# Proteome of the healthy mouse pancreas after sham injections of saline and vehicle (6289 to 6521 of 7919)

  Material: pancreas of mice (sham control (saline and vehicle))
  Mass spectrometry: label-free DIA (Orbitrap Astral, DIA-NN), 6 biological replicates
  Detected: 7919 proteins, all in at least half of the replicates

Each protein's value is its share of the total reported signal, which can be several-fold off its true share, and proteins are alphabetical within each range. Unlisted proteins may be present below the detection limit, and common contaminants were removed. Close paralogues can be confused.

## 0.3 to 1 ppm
RIKEN cDNA 2410002F23 gene (2410002F23Rik); N-acyl-aromatic-L-amino acid amidohydrolase (carboxylate-forming) (Acy3); Arf-GAP with dual PH domain-containing protein 2 (Adap2); Arf-GAP with GTPase, ANK repeat and PH domain-containing protein 1 (Agap1); Aldehyde dehydrogenase family 3 member B1 (Aldh3b1); Aprataxin and PNK-like factor (Aplf); Rho GTPase-activating protein 24 (Arhgap24); Rho guanine nucleotide exchange factor 11 (Arhgef11).
Rho guanine nucleotide exchange factor 6 (Arhgef6); AT-rich interactive domain-containing protein 4B (Arid4b); Arrestin domain-containing protein 1 (Arrdc1); Arylsulfatase A (Arsa); Autophagy-related protein 2 homolog A (Atg2a); Cysteine protease ATG4A (Atg4a); Serine-protein kinase ATM (Atm); Polyamine-transporting ATPase 13A2 (Atp13a2).
Copper-transporting ATPase 1 (Atp7a); Bcl2-associated agonist of cell death (Bad); Cholinesterase (Bche); B-cell CLL/lymphoma 9-like protein (Bcl9l); BPI fold-containing family A member 2 (Bpifa2); ADP-ribosyl cyclase/cyclic ADP-ribose hydrolase 2 (Bst1); Complement C1r-A subcomponent (C1ra); Caspase-9 (Casp9).
Coiled-coil domain-containing protein 126 (Ccdc126); Cerebral cavernous malformations protein 2 homolog (Ccm2); Cytidine and dCMP deaminase domain-containing protein 1 (Cdadc1); Cyclin-dependent kinase 2-associated protein 1 (Cdk2ap1); Centrosomal protein 20 (Cep20); Centrosomal protein of 41 kDa (Cep41); C-type lectin domain family 2 member D (Clec2d); Dual specificity protein kinase CLK3 (Clk3).
Protein CLN8 (Cln8); Collagen alpha-1(XXVIII) chain (Col28a1); CREB-regulated transcription coactivator 1 (Crtc1); Macrophage colony-stimulating factor 1 receptor (Csf1r); CXXC-type zinc finger protein 5 (Cxxc5); Cytochrome P450 2J6 (Cyp2j6); Disheveled-associated activator of morphogenesis 1 (Daam1); RNA helicase (Ddx19b).
Differentially expressed in FDCP 6 (Def6); DENN domain containing 4A (Dennd4a); Diacylglycerol kinase epsilon (Dgke); 2-oxoadipate dehydrogenase complex component E1 (Dhtkd1); Docking protein 1 (Dok1); Protein DOP1A (Dop1a); Probable C-mannosyltransferase DPY19L4 (Dpy19l4); Dystrobrevin alpha (Dtna).
Protein ecdysoneless homolog (Ecd); EH domain-binding protein 1 (Ehbp1); Very long chain fatty acid elongase 7 (Elovl7); Elongator complex protein 5 (Elp5); Histone acetyltransferase p300 (Ep300); Ephrin type-B receptor 4 (Ephb4); 3'-5' exoribonuclease 1 (Eri1); Erlin-1 (Erlin1).
Protein FAM133B (Fam133b); Protein FAM13A (Fam13a); Phenylalanine--tRNA ligase, mitochondrial (Fars2); Tumor necrosis factor receptor superfamily member 6 (Fas); Filamin-binding LIM protein 1 (Fblim1); High affinity immunoglobulin gamma Fc receptor I (Fcgr1); Fermitin family homolog 1 (Fermt1); Leucine-rich repeat transmembrane protein FLRT2 (Flrt2).
Forkhead box protein O3 (Foxo3); UAP56-interacting factor (Fyttd1); Galactocerebrosidase (Galc); Growth arrest-specific protein 7 (Gas7); Hexokinase-4 (Gck); mRNA export factor GLE1 (Gle1); Glucocorticoid modulatory element-binding protein 1 (Gmeb1); Protein GOLM2 (Golm2).
Gastrin-releasing peptide receptor (Grpr); General transcription factor IIIC, polypeptide 3 (Gtf3c3); Glucoside xylosyltransferase 1 (Gxylt1); H-2 class II histocompatibility antigen, E-B beta chain (H2-Eb1); Hepcidin-2 (Hamp2); Tyrosine-protein kinase HCK (Hck); Hypoxia-inducible factor 1-alpha inhibitor (Hif1an); BLOC-2 complex member HPS3 (Hps3).
Hydroxylysine kinase (Hykk); Interferon-activable protein 211 (Ifi211); Immunoglobulin heavy variable 14-2 (Ighv14-2); Immunoglobulin heavy variable 4-1 (Ighv4-1); Immunoglobulin heavy variable 7-3 (Ighv7-3); Immunoglobulin kappa variable 6-32 (Igkv6-32); Immunoglobulin superfamily member 8 (Igsf8); Pro-interleukin-16 (Il16).
Integrator complex subunit 2 (Ints2); Immunoglobulin superfamily containing leucine-rich repeat protein (Islr); Integrin beta-5 (Itgb5); Integrin beta-6 (Itgb6); Junctional adhesion molecule C (Jam3); Katanin p60 ATPase-containing subunit A1 (Katna1); Kinase D-interacting substrate of 220 kDa (Kidins220); Kinesin heavy chain isoform 5C (Kif5c).
Kelch domain-containing protein 7A (Klhdc7a); Kelch-like protein 9 (Klhl9); Laminin subunit alpha-3 (Lama3); Lipopolysaccharide-binding protein (Lbp); LIM and senescent cell antigen-like-containing domain protein 2 (Lims2); Lysophosphatidylcholine acyltransferase 1 (Lpcat1); DISP complex protein LRCH3 (Lrch3); Leucine-rich repeat-containing protein 25 (Lrrc25).
Volume-regulated anion channel subunit LRRC8C (Lrrc8c); LYR motif-containing protein 2 (Lyrm2); PDZ domain-containing protein MAGIX (Magix); Target of rapamycin complex 2 subunit MAPKAP1 (Mapkap1); Mannan-binding lectin serine protease 1 (Masp1); Mutated in colorectal cancers (Mcc); Chromatin modification-related protein MEAF6 (Meaf6); Mediator of RNA polymerase II transcription subunit 23 (Med23).
Lysosomal dipeptide transporter MFSD1 (Mfsd1); Major facilitator superfamily domain-containing protein 10 (Mfsd10); E3 ubiquitin-protein ligase MIB2 (Mib2); [F-actin]-monooxygenase MICAL1 (Mical1); Mitoguardin 1 (Miga1); Max-like protein X (Mlx); Multimerin-2 (Mmrn2); M-phase phosphoprotein 8 (Mphosph8).
Myc target protein 1 (Myct1); Baculoviral IAP repeat-containing protein 1b (Naip2); Protein NATD1 (Natd1); Nibrin (Nbn); Nucleolus and neural progenitor protein (Nepro); Sialidase-1 (Neu1); NAD(P)H dehydrogenase [quinone] 1 (Nqo1); Nuclear receptor subfamily 2 group C member 1 (Nr2c1).
Histone-lysine N-methyltransferase NSD2 (Nsd2); Oxysterol-binding protein-related protein 10 (Osbpl10); Ig kappa chain V-V region MOPC 173 (P01643); Palmdelphin (Palmd); PCI domain-containing protein 2 (Pcid2); Retinal rod rhodopsin-sensitive cGMP 3',5'-cyclic phosphodiesterase subunit delta (Pde6d); PDZ and LIM domain protein 2 (Pdlim2); Podoplanin (Pdpn).
Histone lysine demethylase PHF8 (Phf8); Polycystin-2 (Pkd2); Cytosolic phospholipase A2 (Pla2g4a); DNA-directed RNA polymerase I subunit RPA34 (Polr1g); Ribonuclease P protein subunit p29 (Pop4); Prolyl endopeptidase-like (Prepl); cGMP-dependent protein kinase 1 (Prkg1); Vitamin K-dependent protein S (Pros1).
Pentatricopeptide repeat-containing protein 2, mitochondrial (Ptcd2); Prostaglandin E2 receptor EP3 subtype (Ptger3); Uncharacterized protein C19orf47 homolog (Q8R3Y5); Uncharacterized protein C11orf52 homolog (Q9D8L0); Ras-related protein Rab-34 (Rab34); Ral GTPase-activating protein subunit alpha-1 (Ralgapa1); Ras-specific guanine nucleotide-releasing factor RalGPS2 (Ralgps2); RNA-binding protein 34 (Rbm34).
Recombining binding protein suppressor of hairless (Rbpj); Roquin-1 (Rc3h1); N-acylglucosamine 2-epimerase (Renbp); Arginine-glutamic acid dipeptide repeats protein (Rere); All-trans-retinol 13,14-reductase (Retsat); Required for excision 1-B domain-containing protein (Rex1bd); RAB6A-GEF complex partner protein 2 (Rgp1); Inactive rhomboid protein 1 (Rhbdf1).
Rho-related GTP-binding protein RhoU (Rhou); RILP-like protein 1 (Rilpl1); Receptor-interacting serine/threonine-protein kinase 3 (Ripk3); E3 ubiquitin-protein ligase RMND5A (Rmnd5a); Ribonuclease H2 subunit B (Rnaseh2b); Retinitis pigmentosa 9 protein homolog (rp9); 40S ribosomal protein S4 (Rps4l); SAM and SH3 domain-containing protein 3 (Sash3).
Myotubularin-related protein 13 (Sbf2); Sentrin-specific protease 3 (Senp3); Plasminogen activator inhibitor 2, macrophage (Serpinb2); Glia-derived nexin (Serpine2); Probable helicase senataxin (Setx); SH3 domain-containing kinase-binding protein 1 (Sh3kbp1); SH3 and PX domain-containing protein 2B (Sh3pxd2b); Signal-induced proliferation-associated protein 1 (Sipa1).
Signal-induced proliferation-associated 1-like protein 3 (Sipa1l3); Mitochondrial glutathione transporter SLC25A40 (Slc25a40); Slit homolog 3 protein (Slit3); Sphingomyelin phosphodiesterase (Smpd1); Sphingomyelin phosphodiesterase 3 (Smpd3); Sorting nexin-24 (Snx24); Msx2-interacting protein (Spen); Spindlin-1 (Spin1).
Somatostatin receptor type 2 (Sstr2); Starch-binding domain-containing protein 1 (Stbd1); Serine/threonine-protein kinase 17B (Stk17b); CST complex subunit STN1 (Stn1); Formylglycine-generating enzyme (Sumf1); Surfeit locus protein 2 (Surf2); Sushi, von Willebrand factor type A, EGF and pentraxin domain-containing protein 1 (Svep1); Transcription initiation factor TFIID subunit 5 (Taf5).
TBC1 domain family member 2A (Tbc1d2); TBC1 domain family member 7 (Tbc1d7); TBC1 domain family member 8 (Tbc1d8); Tyrosyl-DNA phosphodiesterase 2 (Tdp2); Transcription factor EB (Tfeb); Transducin-like enhancer protein 3 (Tle3); Transmembrane protein 161A (Tmem161a); Transmembrane protein 168 (Tmem168).
Transmembrane protein 192 (Tmem192); TNFAIP3-interacting protein 1 (Tnip1); Non-receptor tyrosine-protein kinase TNK1 (Tnk1); Trinucleotide repeat-containing gene 6B protein (Tnrc6b); Protein Tob1 (Tob1); Torsin-3A (Tor3a); TP53-binding protein 1 (Tp53bp1); tRNA (guanine(27)-N(2))-dimethyltransferase (Trmt1l).
tRNA 2'-phosphotransferase 1 (Trpt1); TSC22 domain family protein 2 (Tsc22d2); Testis specific 10 interacting protein (Tsga10ip); 18S rRNA aminocarboxypropyltransferase (Tsr3); Tetratricopeptide repeat protein 5 (Ttc5); Non-receptor tyrosine-protein kinase TYK2 (Tyk2); Ubiquitin-like modifier-activating enzyme 7 (Uba7); Ubiquitin-like protein 7 (Ubl7).
UBX domain-containing protein 2A (Ubxn2a); Uroplakin-3b (Upk3b); Ubiquitin carboxyl-terminal hydrolase 48 (Usp48); UDP-glucuronic acid decarboxylase 1 (Uxs1); Vascular cell adhesion protein 1 (Vcam1); WD repeat-containing protein 91 (Wdr91); WAS/WASL-interacting protein family member 1 (Wipf1); Protein KIBRA (Wwc1).
DNA repair protein complementing XP-C cells homolog (Xpc); Ubiquitin thioesterase OTU1 (Yod1); Z-DNA-binding protein 1 (Zbp1); Zinc finger protein 871 (Zfp871); Zinc finger FYVE domain-containing protein 1 (Zfyve1); Zinc finger matrin-type protein 3 (Zmat3); Zinc finger protein 106 (Znf106); Zinc finger protein 281 (Znf281).
Zinc finger protein 740 (Znf740).